== Chlorocebus sabaeus SEPTIN8 – Septin 8 [A0A0D9RMM2] ==

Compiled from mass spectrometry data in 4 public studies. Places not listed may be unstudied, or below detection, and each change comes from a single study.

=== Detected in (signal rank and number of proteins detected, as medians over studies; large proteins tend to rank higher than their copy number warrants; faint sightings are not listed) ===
- Vero E6 cells [no. 170 of 5100 (2 studies, 83 to 250)]
- Vero E6 cells (Chlorocebus sabaeus with Severe acute respiratory syndrome coronavirus 2) [no. 370 of 4400 (3 studies, 100 to 1100)]
- COS-7 cells [no. 2000 of 7900 (1 study)]